## Liver lipids of male humanized PPARα mice on a Western-style diet

This is the liver lipidome of male mice carrying human PPARα in place of the mouse gene. PPARα is the main transcriptional regulator of fatty acid breakdown in the liver. The animals were fed a diet based on typical American eating patterns and given sucrose vehicle water as controls for a PFOA exposure study.

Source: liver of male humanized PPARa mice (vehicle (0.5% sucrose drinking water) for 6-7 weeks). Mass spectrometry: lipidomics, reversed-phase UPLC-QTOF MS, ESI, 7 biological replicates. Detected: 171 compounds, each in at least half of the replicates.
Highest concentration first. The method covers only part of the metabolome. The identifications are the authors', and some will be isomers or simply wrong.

{"Rank": 1, "Compound": "PC 36:4"}
{"Rank": 2, "Compound": "PC 38:4"}
{"Rank": 3, "Compound": "CE 16:0"}
{"Rank": 4, "Compound": "PC 36:2"}
{"Rank": 5, "Compound": "PC 16:0_18:1"}
{"Rank": 6, "Compound": "PC 38:6"}
{"Rank": 7, "Compound": "PC 38:5"}
{"Rank": 8, "Compound": "PC 36:3"}
{"Rank": 9, "Compound": "PE 38:6"}
{"Rank": 10, "Compound": "PE 38:4"}
{"Rank": 11, "Compound": "CE 18:2"}
{"Rank": 12, "Compound": "PC 36:1"}
{"Rank": 13, "Compound": "PC 38:3"}
{"Rank": 14, "Compound": "PC 40:6"}
{"Rank": 15, "Compound": "TG 16:0_18:1_18:2"}
{"Rank": 16, "Compound": "TG 16:0_18:1_18:1"}
{"Rank": 17, "Compound": "TG 18:1_18:1_18:1"}
{"Rank": 18, "Compound": "TG 18:1_18:1_18:2"}
{"Rank": 19, "Compound": "TG 16:0_18:2_18:2"}
{"Rank": 20, "Compound": "TG 18:1_18:2_18:2"}
{"Rank": 21, "Compound": "PC 40:7"}
{"Rank": 22, "Compound": "PE 36:4"}
{"Rank": 23, "Compound": "PC 34:3"}
{"Rank": 24, "Compound": "PE 34:2"}
{"Rank": 25, "Compound": "SM 40:1;O2"}
{"Rank": 26, "Compound": "LPC 16:0"}
{"Rank": 27, "Compound": "TG 54:2"}
{"Rank": 28, "Compound": "TG 16:0_18:2_22:5"}
{"Rank": 29, "Compound": "TG 14:0_18:1_18:1"}
{"Rank": 30, "Compound": "TG 18:2_18:2_18:2 or TG 18:1_18:2_18:3"}
{"Rank": 31, "Compound": "LPC 18:0"}
{"Rank": 32, "Compound": "PC 32:1"}
{"Rank": 33, "Compound": "PC 16:0_16:0"}
{"Rank": 34, "Compound": "TG 50:1"}
{"Rank": 35, "Compound": "TG 56:3"}
{"Rank": 36, "Compound": "TG 52:3"}
{"Rank": 37, "Compound": "TG 56:4"}
{"Rank": 38, "Compound": "TG 52:2"}
{"Rank": 39, "Compound": "TG 50:3"}
{"Rank": 40, "Compound": "TG 54:4"}
{"Rank": 41, "Compound": "PC 35:2"}
{"Rank": 42, "Compound": "SM 18:1;O2/24:0"}
{"Rank": 43, "Compound": "CE 20:3"}
{"Rank": 44, "Compound": "PC 38:2"}
{"Rank": 45, "Compound": "TG 54:3"}
{"Rank": 46, "Compound": "LPC 18:2"}
{"Rank": 47, "Compound": "LPC 18:1"}
{"Rank": 48, "Compound": "PC 36:5"}
{"Rank": 49, "Compound": "PC 37:4"}
{"Rank": 50, "Compound": "TG 16:0_18:1_22:5 or TG 18:1_18:1_20:4"}
{"Rank": 51, "Compound": "TG 16:0_18:2_18:3"}
{"Rank": 52, "Compound": "PI 18:0_20:4"}
{"Rank": 53, "Compound": "PC 40:5"}
{"Rank": 54, "Compound": "TG 16:0_18:0_18:1"}
{"Rank": 55, "Compound": "LPC 20:4"}
{"Rank": 56, "Compound": "PC 40:8"}
{"Rank": 57, "Compound": "TG 52:4"}
{"Rank": 58, "Compound": "TG 54:5"}
{"Rank": 59, "Compound": "SM 41:1;O2"}
{"Rank": 60, "Compound": "TG 56:5"}
{"Rank": 61, "Compound": "PE 16:0_18:1"}
{"Rank": 62, "Compound": "TG 51:2"}
{"Rank": 63, "Compound": "SM 34:1;O2"}
{"Rank": 64, "Compound": "Cer 18:1;O2/24:1"}
{"Rank": 65, "Compound": "TG 53:3"}
{"Rank": 66, "Compound": "PE O-38:5 or PE P-38:4"}
{"Rank": 67, "Compound": "LPE 18:1"}
{"Rank": 68, "Compound": "TG 16:0_18:2_22:6"}
{"Rank": 69, "Compound": "LPC 22:6"}
{"Rank": 70, "Compound": "PC 37:2"}
{"Rank": 71, "Compound": "TG 18:0_18:1_20:4"}
{"Rank": 72, "Compound": "TG 18:1_18:1_22:6"}
{"Rank": 73, "Compound": "CE 18:0"}
{"Rank": 74, "Compound": "SM 42:2;O2"}
{"Rank": 75, "Compound": "CE 20:4"}
{"Rank": 76, "Compound": "Cer 18:1;O2/24:0"}
{"Rank": 77, "Compound": "Cer 42:1;O2"}
{"Rank": 78, "Compound": "PC 39:6"}
{"Rank": 79, "Compound": "TG 56:2"}
{"Rank": 80, "Compound": "PC O-34:3"}
{"Rank": 81, "Compound": "TG 58:9"}
{"Rank": 82, "Compound": "TG 50:2"}
{"Rank": 83, "Compound": "TG 53:2"}
{"Rank": 84, "Compound": "TG 14:0_18:2_18:2"}
{"Rank": 85, "Compound": "PC 33:1"}
{"Rank": 86, "Compound": "TG 51:3"}
{"Rank": 87, "Compound": "CE 20:5"}
{"Rank": 88, "Compound": "TG 54:6"}
{"Rank": 89, "Compound": "TG 54:1"}
{"Rank": 90, "Compound": "Cer 18:1;O2/22:0"}
{"Rank": 91, "Compound": "TG 14:0_16:0_18:1"}
{"Rank": 92, "Compound": "TG 53:4"}
{"Rank": 93, "Compound": "PC 35:1"}
{"Rank": 94, "Compound": "PC 40:4"}
{"Rank": 95, "Compound": "TG 12:0_18:1_18:1 or TG 14:0_16:0_18:2"}
{"Rank": 96, "Compound": "PE O-16:0/22:6 or PE P-18:0/20:5"}
{"Rank": 97, "Compound": "DG 18:1_18:1"}
{"Rank": 98, "Compound": "TG 58:6"}
{"Rank": 99, "Compound": "SM 36:1;O2"}
{"Rank": 100, "Compound": "PC 32:2"}
{"Rank": 101, "Compound": "TG 56:6"}
{"Rank": 102, "Compound": "TG 52:6"}
{"Rank": 103, "Compound": "TG 54:7"}
{"Rank": 104, "Compound": "TG 52:5"}
{"Rank": 105, "Compound": "PC 35:3"}
{"Rank": 106, "Compound": "PC 35:4"}
{"Rank": 107, "Compound": "PC O-16:0_18:1"}
{"Rank": 108, "Compound": "PC O-38:5"}
{"Rank": 109, "Compound": "SM 42:1;O2"}
{"Rank": 110, "Compound": "TG 50:0"}
{"Rank": 111, "Compound": "Cer 18:1;O2/23:0"}
{"Rank": 112, "Compound": "PC 30:0"}
{"Rank": 113, "Compound": "Cer 18:1;O2/16:0"}
{"Rank": 114, "Compound": "CE 18:1"}
{"Rank": 115, "Compound": "SM 40:2;O2"}
{"Rank": 116, "Compound": "LPC 20:3"}
{"Rank": 117, "Compound": "PC 33:0"}
{"Rank": 118, "Compound": "TG 48:3"}
{"Rank": 119, "Compound": "TG 51:4"}
{"Rank": 120, "Compound": "PC O-32:0"}
{"Rank": 121, "Compound": "TG 51:1"}
{"Rank": 122, "Compound": "TG 16:0_16:0_16:0"}
{"Rank": 123, "Compound": "TG 53:5"}
{"Rank": 124, "Compound": "PC 37:5"}
{"Rank": 125, "Compound": "SM 41:2;O2"}
{"Rank": 126, "Compound": "TG 55:5"}
{"Rank": 127, "Compound": "PC 37:3"}
{"Rank": 128, "Compound": "HexCer 18:1;O2/22:0"}
{"Rank": 129, "Compound": "SM 39:1;O2"}
{"Rank": 130, "Compound": "PE P-18:0/22:6"}
{"Rank": 131, "Compound": "LPC 16:1"}
{"Rank": 132, "Compound": "SM 42:3;O2"}
{"Rank": 133, "Compound": "TG 49:2"}
{"Rank": 134, "Compound": "PC 38:1"}
{"Rank": 135, "Compound": "PC 31:0"}
{"Rank": 136, "Compound": "TG 48:1"}
{"Rank": 137, "Compound": "TG 60:7"}
{"Rank": 138, "Compound": "SM 34:0;O2"}
{"Rank": 139, "Compound": "TG 50:5"}
{"Rank": 140, "Compound": "SM 33:1;O2"}
{"Rank": 141, "Compound": "PC O-34:2"}
{"Rank": 142, "Compound": "PC 18:0_18:0"}
{"Rank": 143, "Compound": "TG 49:1"}
{"Rank": 144, "Compound": "TG 12:0_16:1_18:1"}
{"Rank": 145, "Compound": "PC 42:6"}
{"Rank": 146, "Compound": "PC P-18:0/22:6"}
{"Rank": 147, "Compound": "TG 49:3"}
{"Rank": 148, "Compound": "TG 12:0_16:0_18:2"}
{"Rank": 149, "Compound": "LPC 22:5"}
{"Rank": 150, "Compound": "TG 48:0"}
{"Rank": 151, "Compound": "TG 46:0"}
{"Rank": 152, "Compound": "HexCer 18:1;O2/24:0"}
{"Rank": 153, "Compound": "SM 36:0;O2"}
{"Rank": 154, "Compound": "PC O-40:6"}
{"Rank": 155, "Compound": "Cer 18:1;O2/25:0"}
{"Rank": 156, "Compound": "TG 52:0"}
{"Rank": 157, "Compound": "PC O-36:3"}
{"Rank": 158, "Compound": "SM 35:1;O2"}
{"Rank": 159, "Compound": "SM 38:2;O2"}
{"Rank": 160, "Compound": "TG O-52:2 or TG P-52:1"}
{"Rank": 161, "Compound": "PC 37:1"}
{"Rank": 162, "Compound": "SM 32:1;O2"}
{"Rank": 163, "Compound": "TG 49:0"}
{"Rank": 164, "Compound": "TG O-50:1 or TG P-50:0"}
{"Rank": 165, "Compound": "TG 47:1"}
{"Rank": 166, "Compound": "TG 18:0_18:0_18:0"}
{"Rank": 167, "Compound": "TG 47:2"}
{"Rank": 168, "Compound": "SM 36:2;O2"}
{"Rank": 169, "Compound": "Cer 18:1;O2/14:0"}
{"Rank": 170, "Compound": "PC P-18:0_22:6"}
{"Rank": 171, "Compound": "TG O-52:1 or TG P-52:0"}

Polyunsaturated phosphatidylcholines, mainly PC 36:4 and PC 38:4, rank highest, with cholesteryl palmitate next and oleate- and linoleate-rich triacylglycerols further down. Each lipid class was quantified against its own internal standard, so ranks across classes are only approximate.